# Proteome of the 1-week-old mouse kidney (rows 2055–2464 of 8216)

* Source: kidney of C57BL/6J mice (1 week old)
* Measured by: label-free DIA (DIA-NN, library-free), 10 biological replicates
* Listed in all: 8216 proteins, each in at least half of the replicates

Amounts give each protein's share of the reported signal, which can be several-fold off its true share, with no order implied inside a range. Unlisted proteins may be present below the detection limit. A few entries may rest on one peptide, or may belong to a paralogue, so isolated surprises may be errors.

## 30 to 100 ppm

| symbol | accession | description |
| --- | --- | --- |
| Aak1 | Q3UHJ0 | AP2-associated protein kinase 1 |
| Abcf2 | Q99LE6 | ATP-binding cassette sub-family F member 2 |
| Abi1 | Q8CBW3 | Abl interactor 1 |
| Acp2 | P24638 | Lysosomal acid phosphatase |
| Acss3 | Q14DH7 | Acyl-CoA synthetase short-chain family member 3, mitochondrial |
| Acyp2 | P56375 | Acylphosphatase-2 |
| Adar | Q99MU3 | Double-stranded RNA-specific adenosine deaminase |
| Adi1 | Q99JT9 | Acireductone dioxygenase |
| Adprs | Q8CG72 | ADP-ribosylhydrolase ARH3 |
| Afdn | Q9QZQ1 | Afadin |
| Aga | Q64191 | N(4)-(beta-N-acetylglucosaminyl)-L-asparaginase |
| Ahcyl2 | Q68FL4 | Putative adenosylhomocysteinase 3 |
| Aimp2 | Q8R010 | Aminoacyl tRNA synthase complex-interacting multifunctional protein 2 |
| Aldh16a1 | Q571I9 | Aldehyde dehydrogenase family 16 member A1 |
| Aldh1a2 | Q62148 | Retinal dehydrogenase 2 |
| Aoc3 | O70423 | Amine oxidase [copper-containing] 3 |
| Ap3d1 | O54774 | AP-3 complex subunit delta-1 |
| Appl1 | Q8K3H0 | DCC-interacting protein 13-alpha |
| Arfgap2 | Q99K28 | ADP-ribosylation factor GTPase-activating protein 2 |
| Arglu1 | Q3UL36 | Arginine and glutamate-rich protein 1 |
| Arhgdib | Q61599 | Rho GDP-dissociation inhibitor 2 |
| Arl1 | P61211 | ADP-ribosylation factor-like protein 1 |
| Arl8a | Q8VEH3 | ADP-ribosylation factor-like protein 8A |
| Arpin | Q9D0A3 | Arpin |
| Aspm | Q8CJ27 | Abnormal spindle-like microcephaly-associated protein homolog |
| Atg3 | Q9CPX6 | Ubiquitin-like-conjugating enzyme ATG3 |
| Atp6v0a1 | Q9Z1G4 | V-type proton ATPase 116 kDa subunit a 1 |
| Babam2 | Q8K3W0 | BRISC and BRCA1-A complex member 2 |
| Bag1 | Q60739 | BAG family molecular chaperone regulator 1 |
| Bag2 | Q91YN9 | BAG family molecular chaperone regulator 2 |
| Baz1b | Q9Z277 | Tyrosine-protein kinase BAZ1B |
| BC034090 | A0A087WP46 | cDNA sequence BC034090 |
| Bckdha | P50136 | 2-oxoisovalerate dehydrogenase subunit alpha, mitochondrial |
| Bcl7c | O08664 | B-cell CLL/lymphoma 7 protein family member C |
| Bin1 | O08539 | Myc box-dependent-interacting protein 1 |
| Bola2 | Q8BGS2 | BolA-like protein 2 |
| Bsnd | Q8VIM4 | Barttin |
| Btd | Q8CIF4 | Biotinidase |
| Bzw2 | Q91VK1 | eIF5-mimic protein 1 |
| Ca5b | Q9QZA0 | Carbonic anhydrase 5B, mitochondrial |
| Carhsp1 | Q9CR86 | Calcium-regulated heat stable protein 1 |
| Cask | O70589 | Peripheral plasma membrane protein CASK |
| Cav1 | P49817 | Caveolin-1 |
| Ccdc159 | Q8C963 | Coiled-coil domain-containing protein 159 |
| Ccdc47 | Q9D024 | PAT complex subunit CCDC47 |
| Ccs | Q9WU84 | Copper chaperone for superoxide dismutase |
| Cd151 | O35566 | CD151 antigen |
| Cdk16 | Q04735 | Cyclin-dependent kinase 16 |
| Ces1c | P23953 | Carboxylesterase 1C |
| Cfdp1 | O88271 | Craniofacial development protein 1 |
| Chchd6 | Q91VN4 | MICOS complex subunit Mic25 |
| Chmp1b2 | Q9CQD4 | Charged multivesicular body protein 1B2 |
| Chmp3 | Q9CQ10 | Charged multivesicular body protein 3 |
| Chpt1 | Q8C025 | Cholinephosphotransferase 1 |
| Chtop | Q9CY57 | Chromatin target of PRMT1 protein |
| Clpx | Q9JHS4 | ATP-dependent clpX-like chaperone, mitochondrial |
| Cnpy4 | Q8BQ47 | Protein canopy homolog 4 |
| Coa3 | Q9D2R6 | Cytochrome c oxidase assembly factor 3 homolog, mitochondrial |
| Col3a1 | P08121 | Collagen alpha-1(III) chain |
| Colgalt1 | Q8K297 | Procollagen galactosyltransferase 1 |
| Copg2 | Q9QXK3 | Coatomer subunit gamma-2 |
| Cops7a | Q9CZ04 | COP9 signalosome complex subunit 7a |
| Cops8 | Q8VBV7 | COP9 signalosome complex subunit 8 |
| Coq6 | Q8R1S0 | Ubiquinone biosynthesis monooxygenase COQ6, mitochondrial |
| Coro7 | Q9D2V7 | Coronin-7 |
| Cp | Q61147 | Ceruloplasmin |
| Cpm | Q80V42 | Carboxypeptidase M |
| Cpsf7 | Q8BTV2 | Cleavage and polyadenylation specificity factor subunit 7 |
| Cpt1b | Q924X2 | Carnitine O-palmitoyltransferase 1, muscle isoform |
| Cr1l | Q64735 | Complement component receptor 1-like protein |
| Crat | P47934 | Carnitine O-acetyltransferase |
| Csk | P41241 | Tyrosine-protein kinase CSK |
| Csnk1a1 | Q8BK63 | Casein kinase I isoform alpha |
| Cst3 | P21460 | Cystatin-C |
| Ctnnbl1 | Q9CWL8 | Beta-catenin-like protein 1 |
| Ctps2 | P70303 | CTP synthase 2 |
| Cul3 | Q9JLV5 | Cullin-3 |
| Cul4a | Q3TCH7 | Cullin-4A |
| Cul5 | Q9D5V5 | Cullin-5 |
| Cyp2d26 | Q8CIM7 | Cytochrome P450 2D26 |
| Cyp2s1 | Q9DBX6 | Cytochrome P450 2S1 |
| Cyp51a1 | Q8K0C4 | Lanosterol 14-alpha demethylase |
| Cystm1 | Q8K353 | Cysteine-rich and transmembrane domain-containing protein 1 |
| Dcn | P28654 | Decorin |
| Dcun1d1 | Q9QZ73 | DCN1-like protein 1 |
| Ddx39a | Q8VDW0 | ATP-dependent RNA helicase DDX39A |
| Decr2 | Q9WV68 | Peroxisomal 2,4-dienoyl-CoA reductase [(3E)-enoyl-CoA-producing] |
| Dmtn | Q9WV69 | Dematin |
| Dnaja3 | Q99M87 | DnaJ homolog subfamily A member 3, mitochondrial |
| Dnajb11 | Q99KV1 | DnaJ homolog subfamily B member 11 |
| Dock1 | Q8BUR4 | Dedicator of cytokinesis protein 1 |
| Drap1 | Q9D6N5 | Dr1-associated corepressor |
| Dtymk | P97930 | Thymidylate kinase |
| Dync1li2 | Q6PDL0 | Cytoplasmic dynein 1 light intermediate chain 2 |
| Dynll1 | P63168 | Dynein light chain 1, cytoplasmic |
| Dynlt1 | P51807 | Dynein light chain Tctex-type 1 |
| Echdc1 | Q9D9V3 | Ethylmalonyl-CoA decarboxylase |
| Edc4 | Q3UJB9 | Enhancer of mRNA-decapping protein 4 |
| Eea1 | Q8BL66 | Early endosome antigen 1 |
| Eed | Q921E6 | Polycomb protein EED |
| Efhd2 | Q9D8Y0 | EF-hand domain-containing protein D2 |
| Ehd3 | Q9QXY6 | EH domain-containing protein 3 |
| Eif1a | Q60872 | Eukaryotic translation initiation factor 1A |
| Emc2 | Q9CRD2 | ER membrane protein complex subunit 2 |
| Emc7 | Q9EP72 | Endoplasmic reticulum membrane protein complex subunit 7 |
| Emc8 | O70378 | ER membrane protein complex subunit 8 |
| Emd | O08579 | Emerin |
| Endod1 | Q8C522 | Endonuclease domain-containing 1 protein |
| Endog | O08600 | Endonuclease G, mitochondrial |
| Entpd5 | Q9WUZ9 | Ectonucleoside triphosphate diphosphohydrolase 5 |
| Epb41l1 | Q9Z2H5 | Band 4.1-like protein 1 |
| Epdr1 | Q99M71 | Mammalian ependymin-related protein 1 |
| Ephb3 | P54754 | Ephrin type-B receptor 3 |
| Erap1 | Q9EQH2 | Endoplasmic reticulum aminopeptidase 1 |
| Esyt1 | Q3U7R1 | Extended synaptotagmin-1 |
| Fcgrt | Q61559 | IgG receptor FcRn large subunit p51 |
| Fdx1 | P46656 | Adrenodoxin, mitochondrial |
| Fhl3 | Q9R059 | Four and a half LIM domains protein 3 |
| Fkbp8 | O35465 | Peptidyl-prolyl cis-trans isomerase FKBP8 |
| Flnc | Q8VHX6 | Filamin-C |
| FRRS1 | Q8K385 | Ferric-chelate reductase 1 |
| Fuom | Q8R2K1 | Fucose mutarotase |
| G3bp2 | P97379 | Ras GTPase-activating protein-binding protein 2 |
| G6pc1 | P35576 | Glucose-6-phosphatase catalytic subunit 1 |
| Gatd1 | Q8BFQ8 | Glutamine amidotransferase-like class 1 domain-containing protein 1 |
| Gc | P21614 | Vitamin D-binding protein |
| Gcat | O88986 | 2-amino-3-ketobutyrate coenzyme A ligase, mitochondrial |
| Gcnt1 | Q09324 | Beta-1,3-galactosyl-O-glycosyl-glycoprotein beta-1,6-N-acetylglucosaminyltransferase |
| Gfpt1 | P47856 | Glutamine--fructose-6-phosphate aminotransferase [isomerizing] 1 |
| Ggt5 | Q9Z2A9 | Glutathione hydrolase 5 proenzyme |
| Ghitm | Q91VC9 | Growth hormone-inducible transmembrane protein |
| Gipc2 | Q9Z2H7 | PDZ domain-containing protein GIPC2 |
| Glipr2 | Q9CYL5 | Golgi-associated plant pathogenesis-related protein 1 |
| Glrx | Q9QUH0 | Glutaredoxin-1 |
| Gls2 | Q571F8 | Glutaminase liver isoform, mitochondrial |
| Gm10358 | A0A1D5RLD8 | Glyceraldehyde-3-phosphate dehydrogenase |
| Gm5591 | Q8CDK1 | Predicted gene 5591 |
| Gmds | Q8K0C9 | GDP-mannose 4,6 dehydratase |
| Gmip | Q6PGG2 | GEM-interacting protein |
| Gmpr2 | Q99L27 | GMP reductase 2 |
| Gnai1 | B2RSH2 | Guanine nucleotide-binding protein G(i) subunit alpha-1 |
| Golga4 | Q91VW5 | Golgin subfamily A member 4 |
| Gphn | Q8BUV3 | Gephyrin |
| Gprc5c | Q8K3J9 | G-protein coupled receptor family C group 5 member C |
| Grb2 | Q60631 | Growth factor receptor-bound protein 2 |
| Gria2 | P23819 | Glutamate receptor 2 |
| Gsk3b | Q9WV60 | Glycogen synthase kinase-3 beta |
| Gucy1a1 | Q9ERL9 | Guanylate cyclase soluble subunit alpha-1 |
| Gusb | P12265 | Beta-glucuronidase |
| Hat1 | Q8BY71 | Histone acetyltransferase type B catalytic subunit |
| Hck | P08103 | Tyrosine-protein kinase HCK |
| Hdac6 | Q9Z2V5 | Protein deacetylase HDAC6 |
| Hibch | Q8QZS1 | 3-hydroxyisobutyryl-CoA hydrolase, mitochondrial |
| Hipk4 | Q3V016 | Homeodomain-interacting protein kinase 4 |
| Hmox2 | O70252 | Heme oxygenase 2 |
| Hnrnph3 | D3Z3N4 | Heterogeneous nuclear ribonucleoprotein H3 |
| Hspa12a | Q8K0U4 | Heat shock 70 kDa protein 12A |
| Hspb1 | P14602 | Heat shock protein beta-1 |
| Icam2 | P35330 | Intercellular adhesion molecule 2 |
| Idi1 | P58044 | Isopentenyl-diphosphate Delta-isomerase 1 |
| Igf2bp2 | Q5SF07 | Insulin-like growth factor 2 mRNA-binding protein 2 |
| Ighg1 | P01869 | Ig gamma-1 chain C region, membrane-bound form |
| Ik | Q9Z1M8 | Protein Red |
| Impa2 | Q91UZ5 | Inositol monophosphatase 2 |
| Ipo7 | Q9EPL8 | Importin-7 |
| Ipo9 | Q91YE6 | Importin-9 |
| Irf2bp2 | E9Q1P8 | Interferon regulatory factor 2-binding protein 2 |
| Itga3 | Q62470 | Integrin alpha-3 |
| Itgav | P43406 | Integrin alpha-V |
| Itih2 | Q61703 | Inter-alpha-trypsin inhibitor heavy chain H2 |
| Ivns1abp | Q920Q8 | Influenza virus NS1A-binding protein homolog |
| Jpt2 | Q6PGH2 | Jupiter microtubule associated homolog 2 |
| Jup | Q02257 | Junction plakoglobin |
| Kcnc2 | Q14B80 | Voltage-gated potassium channel KCNC2 |
| Kif13b | A0A286YCV9 | Kinesin family member 13B |
| Kpna3 | O35344 | Importin subunit alpha-4 |
| Kpna4 | O35343 | Importin subunit alpha-3 |
| Kpna6 | O35345 | Importin subunit alpha-7 |
| Ktn1 | Q61595 | Kinectin |
| Lactb | Q9EP89 | Serine beta-lactamase-like protein LACTB, mitochondrial |
| Lama4 | P97927 | Laminin subunit alpha-4 |
| Larp7 | Q05CL8 | La-related protein 7 |
| Lcmt1 | A0A0U1RNF2 | Leucine carboxyl methyltransferase 1 |
| Letm1 | Q9Z2I0 | Mitochondrial proton/calcium exchanger protein |
| Lgals9 | O08573 | Galectin-9 |
| Lman2l | P59481 | VIP36-like protein |
| Lmf2 | Q8C3X8 | Lipase maturation factor 2 |
| Lnpep | Q8C129 | Leucyl-cystinyl aminopeptidase |
| Lsm14a | Q8K2F8 | Protein LSM14 homolog A |
| Ltbp4 | Q8K4G1 | Latent-transforming growth factor beta-binding protein 4 |
| Luc7l3 | Q5SUF2 | Luc7-like protein 3 |
| Lyrm4 | Q8K215 | LYR motif-containing protein 4 |
| Lzic | Q8K3C3 | Protein LZIC |
| Man2c1 | Q91W89 | Alpha-mannosidase 2C1 |
| Map2k2 | Q63932 | Dual specificity mitogen-activated protein kinase kinase 2 |
| Mcu | Q3UMR5 | Calcium uniporter protein, mitochondrial |
| Me1 | P06801 | NADP-dependent malic enzyme |
| Mest | Q07646 | Mesoderm-specific transcript protein |
| Mfap2 | P55002 | Microfibrillar-associated protein 2 |
| Mien1 | Q9CQ86 | Migration and invasion enhancer 1 |
| Mob1b/Mob1a | Q8BPB0 | MOB kinase activator 1B |
| Mov10 | P23249 | Putative helicase MOV-10 |
| Mpi | Q924M7 | Mannose-6-phosphate isomerase |
| Mpp1 | P70290 | 55 kDa erythrocyte membrane protein |
| Mprip | P97434 | Myosin phosphatase Rho-interacting protein |
| Mroh5 | A0A571BEG0 | Maestro heat-like repeat family member 5 |
| Mrpl21 | Q9D1N9 | Large ribosomal subunit protein bL21m |
| Mrpl38 | Q8K2M0 | Large ribosomal subunit protein mL38 |
| Mrpl43 | Q99N89 | Large ribosomal subunit protein mL43 |
| Mrpl9 | Q99N94 | Large ribosomal subunit protein bL9m |
| Mrps16 | Q9CPX7 | Small ribosomal subunit protein bS16m |
| Mrps27 | Q8BK72 | Small ribosomal subunit protein mS27 |
| Mrps5 | Q99N87 | Small ribosomal subunit protein uS5m |
| Mrps9 | Q9D7N3 | Small ribosomal subunit protein uS9m |
| Mst1r | Q62190 | Macrophage-stimulating protein receptor |
| Mthfd1l | Q3V3R1 | Monofunctional C1-tetrahydrofolate synthase, mitochondrial |
| Mtnd5 | P03921 | NADH-ubiquinone oxidoreductase chain 5 |
| Mtrex | Q9CZU3 | Exosome RNA helicase MTR4 |
| Mtx2 | O88441 | Metaxin-2 |
| Muc16 | A0A140LJ72 | Mucin 16 |
| Mybpc3 | O70468 | Myosin-binding protein C, cardiac-type |
| Mycbp | Q9EQS3 | c-Myc-binding protein |
| Mydgf | Q9CPT4 | Myeloid-derived growth factor |
| Myo15a | Q9QZZ4 | Unconventional myosin-XV |
| Myo18a | Q9JMH9 | Unconventional myosin-XVIIIa |
| Myo3b | Q1EG27 | Myosin-IIIb |
| Myo5b | P21271 | Unconventional myosin-Vb |
| Naalad2 | Q9CZR2 | N-acetylated-alpha-linked acidic dipeptidase 2 |
| Nae1 | Q8VBW6 | NEDD8-activating enzyme E1 regulatory subunit |
| Nagk | Q9QZ08 | N-acetyl-D-glucosamine kinase |
| Nars2 | Q8BGV0 | Asparaginyl-tRNA synthetase |
| Ncald | Q91X97 | Neurocalcin-delta |
| Ncbp1 | Q3UYV9 | Nuclear cap-binding protein subunit 1 |
| Ndufb2 | Q9CPU2 | NADH dehydrogenase [ubiquinone] 1 beta subcomplex subunit 2, mitochondrial |
| Necap2 | Q9D1J1 | Adaptin ear-binding coat-associated protein 2 |
| Nek7 | Q9ES74 | Serine/threonine-protein kinase Nek7 |
| Nenf | Q9CQ45 | Neudesin |
| Nfs1 | Q9Z1J3 | Cysteine desulfurase |
| Niban1 | Q3UW53 | Protein Niban 1 |
| Nme3 | Q9WV85 | Nucleoside diphosphate kinase 3 |
| Nolc1 | E9Q5C9 | Nucleolar and coiled-body phosphoprotein 1 |
| Nploc4 | P60670 | Nuclear protein localization protein 4 homolog |
| Npnt | Q91V88 | Nephronectin |
| Nsun2 | Q1HFZ0 | RNA cytosine C(5)-methyltransferase NSUN2 |
| Nt5dc2 | A0A2I3BR81 | 5'-nucleotidase domain-containing 2 |
| Nudcd2 | Q9CQ48 | NudC domain-containing protein 2 |
| Nudt16l1 | Q8VHN8 | Tudor-interacting repair regulator protein |
| Nudt19 | P11930 | Acyl-coenzyme A diphosphatase NUDT19 |
| Nudt2 | P56380 | Bis(5'-nucleosyl)-tetraphosphatase [asymmetrical] |
| Nup155 | Q99P88 | Nuclear pore complex protein Nup155 |
| Nup98 | Q6PFD9 | Nuclear pore complex protein Nup98-Nup96 |
| Nxf1 | Q99JX7 | Nuclear RNA export factor 1 |
| Ociad1 | Q9CRD0 | OCIA domain-containing protein 1 |
| Opa1 | P58281 | Dynamin-like GTPase OPA1, mitochondrial |
| Osbp | Q3B7Z2 | Oxysterol-binding protein 1 |
| Osbpl3 | Q9DBS9 | Oxysterol-binding protein-related protein 3 |
| Osgep | Q8BWU5 | tRNA N6-adenosine threonylcarbamoyltransferase |
| Pbdc1 | Q9D0B6 | Protein PBDC1 |
| Pcmt1 | P23506 | Protein-L-isoaspartate(D-aspartate) O-methyltransferase |
| Pcnp | Q6P8I4 | PEST proteolytic signal-containing nuclear protein |
| Pdap1 | Q3UHX2 | 28 kDa heat- and acid-stable phosphoprotein |
| Pdhx | Q8BKZ9 | Pyruvate dehydrogenase protein X component, mitochondrial |
| Pdpr | Q7TSQ8 | Pyruvate dehydrogenase phosphatase regulatory subunit, mitochondrial |
| Pdxdc1 | Q99K01 | Pyridoxal-dependent decarboxylase domain-containing protein 1 |
| Pea15 | Q62048 | Astrocytic phosphoprotein PEA-15 |
| Pecam1 | Q08481 | Platelet endothelial cell adhesion molecule |
| Pef1 | Q8BFY6 | Peflin |
| Pex19 | Q8VCI5 | Peroxisomal biogenesis factor 19 |
| Pgpep1 | Q9ESW8 | Pyroglutamyl-peptidase 1 |
| Pin1 | Q9QUR7 | Peptidyl-prolyl cis-trans isomerase NIMA-interacting 1 |
| Pip4k2c | Q91XU3 | Phosphatidylinositol 5-phosphate 4-kinase type-2 gamma |
| Pitpnb | P53811 | Phosphatidylinositol transfer protein beta isoform |
| Plaa | P27612 | Phospholipase A-2-activating protein |
| Plbd2 | Q3TCN2 | Putative phospholipase B-like 2 |
| Plg | P20918 | Plasminogen |
| Plod3 | Q9R0E1 | Multifunctional procollagen lysine hydroxylase and glycosyltransferase LH3 |
| Pmpca | Q9DC61 | Mitochondrial-processing peptidase subunit alpha |
| Poglut3 | G5E897 | Protein O-glucosyltransferase 3 |
| Poldip2 | Q91VA6 | Polymerase delta-interacting protein 2 |
| Polr2b | Q8CFI7 | DNA-directed RNA polymerase II subunit RPB2 |
| Polr3f | Q921X6 | DNA-directed RNA polymerase III subunit RPC6 |
| Ppm1a | P49443 | Protein phosphatase 1A |
| Ppm1b | P36993 | Protein phosphatase 1B |
| Ppp1cc | P63087 | Serine/threonine-protein phosphatase PP1-gamma catalytic subunit |
| Ppp1r12a | Q9DBR7 | Protein phosphatase 1 regulatory subunit 12A |
| Ppp2r5d | Q7TNL5 | Serine/threonine-protein phosphatase 2A 56 kDa regulatory subunit |
| Ppp6c | Q9CQR6 | Serine/threonine-protein phosphatase 6 catalytic subunit |
| Ppp6r3 | Q922D4 | Serine/threonine-protein phosphatase 6 regulatory subunit 3 |
| Ppt2 | O35448 | Lysosomal thioesterase PPT2 |
| Prodh2 | Q8VCZ9 | Hydroxyproline dehydrogenase |
| Prpf31 | Q8CCF0 | U4/U6 small nuclear ribonucleoprotein Prp31 |
| Prpf38a | Q4FK66 | Pre-mRNA-splicing factor 38A |
| Prpf40a | Q9R1C7 | Pre-mRNA-processing factor 40 homolog A |
| Prrc2c | Q3TLH4 | Protein PRRC2C |
| Prxl2b | Q9DB60 | Prostamide/prostaglandin F synthase |
| Psph | Q99LS3 | Phosphoserine phosphatase |
| Ptcd3 | Q14C51 | Small ribosomal subunit protein mS39 |
| Ptpn11 | P35235 | Tyrosine-protein phosphatase non-receptor type 11 |
| Ptpn13 | Q64512 | Tyrosine-protein phosphatase non-receptor type 13 |
| Pttg1ip | Q8R143 | Pituitary tumor-transforming gene 1 protein-interacting protein |
| Pxn | Q8VI36 | Paxillin |
| Pygl | Q9ET01 | Glycogen phosphorylase, liver form |
| Pym1 | Q8CHP5 | Partner of Y14 and mago |
| Rab22a | P35285 | Ras-related protein Rab-22A |
| Rab34 | Q64008 | Ras-related protein Rab-34 |
| Rabggta | Q9JHK4 | Geranylgeranyl transferase type-2 subunit alpha |
| Rabif | Q91X96 | Guanine nucleotide exchange factor MSS4 |
| Ranbp2 | Q9ERU9 | E3 SUMO-protein ligase RanBP2 |
| Rap1a | P62835 | Ras-related protein Rap-1A |
| Rap1gds1 | E9Q912 | Rap1 GTPase-GDP dissociation stimulator 1 |
| Raver1 | Q9CW46 | Ribonucleoprotein PTB-binding 1 |
| Rbm17 | Q8JZX4 | Splicing factor 45 |
| Rbm25 | B2RY56 | RNA-binding protein 25 |
| Rbms1 | Q91W59 | RNA-binding motif, single-stranded-interacting protein 1 |
| Renbp | P82343 | N-acylglucosamine 2-epimerase |
| Rev1 | Q920Q2 | DNA repair protein REV1 |
| Rfk | Q8CFV9 | Riboflavin kinase |
| Rhbg | Q8BUX5 | Ammonium transporter Rh type B |
| Rhot1 | Q8BG51 | Mitochondrial Rho GTPase 1 |
| Rnf213 | E9Q555 | E3 ubiquitin-protein ligase RNF213 |
| Rnf7 | Q9WTZ1 | RING-box protein 2 |
| Rnft2 | Q3UF64 | RING finger and transmembrane domain-containing protein 2 |
| Rpa2 | Q62193 | Replication protein A 32 kDa subunit |
| Rpl22l1 | Q9D7S7 | Ribosomal protein eL22-like 1 |
| Rpl39 | P62892 | Large ribosomal subunit protein eL39 |
| Rragc | Q99K70 | Ras-related GTP-binding protein C |
| Rrm1 | P07742 | Ribonucleoside-diphosphate reductase large subunit |
| Rufy1 | Q8BIJ7 | RUN and FYVE domain-containing protein 1 |
| S100a4 | P07091 | Protein S100-A4 |
| Sanbr | Q68FF0 | SANT and BTB domain regulator of class switch recombination |
| Sbds | P70122 | Ribosome maturation protein SBDS |
| Scaf8 | Q6DID3 | SR-related and CTD-associated factor 8 |
| Scamp2 | Q9ERN0 | Secretory carrier-associated membrane protein 2 |
| Scfd1 | Q8BRF7 | Sec1 family domain-containing protein 1 |
| Sec24d | Q6NXL1 | Sec24-related gene family, member D (S. cerevisiae) |
| Serpina3n | Q91WP6 | Serine protease inhibitor A3N |
| Sgpl1 | Q8R0X7 | Sphingosine-1-phosphate lyase 1 |
| Slc12a3 | P59158 | Solute carrier family 12 member 3 |
| Slc16a1 | P53986 | Monocarboxylate transporter 1 |
| Slc22a19 | Q8VCA0 | Solute carrier family 22 member 19 |
| Slc22a2 | O70577 | Solute carrier family 22 member 2 |
| Slc22a8 | O88909 | Organic anion transporter 3 |
| Slc25a16 | Q8C0K5 | Solute carrier family 25 member 16 |
| Slc25a24 | Q8BMD8 | Mitochondrial adenyl nucleotide antiporter SLC25A24 |
| Slc3a1 | Q91WV7 | Amino acid transporter heavy chain SLC3A1 |
| Slc44a2 | Q8BY89 | Choline transporter-like protein 2 |
| Slc44a3 | Q921V7 | Choline transporter-like protein 3 |
| Slc5a12 | Q49B93 | Sodium-coupled monocarboxylate transporter 2 |
| Slc5a8 | Q8BYF6 | Sodium-coupled monocarboxylate transporter 1 |
| Slc8a1 | P70414 | Sodium/calcium exchanger 1 |
| Slirp | Q9D8T7 | SRA stem-loop-interacting RNA-binding protein, mitochondrial |
| Smap1 | Q91VZ6 | Stromal membrane-associated protein 1 |
| Smarcb1 | Q9Z0H3 | SWI/SNF-related matrix-associated actin-dependent regulator of chromatin subfamily B member 1 |
| Smarce1 | O54941 | SWI/SNF-related matrix-associated actin-dependent regulator of chromatin subfamily E member 1 |
| Smtnl2 | Q8CI12 | Smoothelin-like protein 2 |
| Snx4 | Q91YJ2 | Sorting nexin-4 |
| Sorbs3 | Q9R1Z8 | Vinexin |
| Spag9 | Q58A65 | C-Jun-amino-terminal kinase-interacting protein 4 |
| Srp68 | Q8BMA6 | Signal recognition particle subunit SRP68 |
| Srp72 | F8VQC1 | Signal recognition particle subunit SRP72 |
| Srsf11 | E9Q6E5 | Serine and arginine-rich-splicing factor 11 |
| Srsf4 | Q8VE97 | Serine/arginine-rich splicing factor 4 |
| Stard5 | Q9EPQ7 | StAR-related lipid transfer protein 5 |
| Stk39 | Q9Z1W9 | STE20/SPS1-related proline-alanine-rich protein kinase |
| Stom | P54116 | Stomatin |
| Stoml2 | Q99JB2 | Stomatin-like protein 2, mitochondrial |
| Strn3 | Q9ERG2 | Striatin-3 |
| Sugt1 | Q9CX34 | Protein SGT1 homolog |
| Supt4h1a/Supt4h1b | P63271 | Transcription elongation factor SPT4-A |
| Synpo | Q8CC35 | Synaptopodin |
| Taco1 | Q8K0Z7 | Translational activator of cytochrome c oxidase 1 |
| Tbcb | Q9D1E6 | Tubulin-folding cofactor B |
| Tes | P47226 | Testin |
| Tgfb1i1 | Q62219 | Transforming growth factor beta-1-induced transcript 1 protein |
| Tgm1 | Q9JLF6 | Protein-glutamine gamma-glutamyltransferase K |
| Thumpd1 | Q99J36 | THUMP domain-containing protein 1 |
| Tinagl1 | Q99JR5 | Tubulointerstitial nephritis antigen-like |
| Tiprl | Q8BH58 | TIP41-like protein |
| Tln2 | Q71LX4 | Talin-2 |
| Tmco1 | Q921L3 | Calcium load-activated calcium channel |
| Tmem30a | Q8VEK0 | Cell cycle control protein 50A |
| Tmem43 | Q9DBS1 | Transmembrane protein 43 |
| Tnc | Q80YX1 | Tenascin |
| Tom1l2 | Q5SRX1 | TOM1-like protein 2 |
| Tor1aip1 | Q921T2 | Torsin-1A-interacting protein 1 |
| Tra2a | Q6PFR5 | Transformer-2 protein homolog alpha |
| Trmt112 | Q9DCG9 | Multifunctional methyltransferase subunit TRM112-like protein |
| Tsr2 | Q8C8T8 | Pre-rRNA-processing protein TSR2 homolog |
| Ttbk1 | Q6PCN3 | Tau-tubulin kinase 1 |
| Uba3 | Q8C878 | NEDD8-activating enzyme E1 catalytic subunit |
| Uba6 | Q8C7R4 | Ubiquitin-like modifier-activating enzyme 6 |
| Ubap2l | Q80X50 | Ubiquitin-associated protein 2-like |
| Urod | P70697 | Uroporphyrinogen decarboxylase |
| Usp4 | P35123 | Ubiquitin carboxyl-terminal hydrolase 4 |
| Usp9x | P70398 | Ubiquitin carboxyl-terminal hydrolase 9X |
| Vapb | Q9QY76 | Vesicle-associated membrane protein-associated protein B |
| Vbp1 | P61759 | Prefoldin subunit 3 |
| Vill | Q91YD6 | Villin-like protein |
| Vma21 | Q78T54 | Vacuolar ATPase assembly integral membrane protein Vma21 |
| Vnn1 | Q9Z0K8 | Pantetheinase |
| Vps26b | Q8C0E2 | Vacuolar protein sorting-associated protein 26B |
| Wasf2 | Q8BH43 | Actin-binding protein WASF2 |
| Wdr5 | P61965 | WD repeat-containing protein 5 |
| Wdr82 | Q8BFQ4 | WD repeat-containing protein 82 |
| Wls | Q6DID7 | Protein wntless homolog |
| Xpo7 | Q9EPK7 | Exportin-7 |
| Yes1 | Q04736 | Tyrosine-protein kinase Yes |
| Yipf5 | Q9EQQ2 | Protein YIPF5 |
| Ythdf3 | Q8BYK6 | YTH domain-containing family protein 3 |
| Zfp777 | B9EKF4 | Zinc finger protein 777 |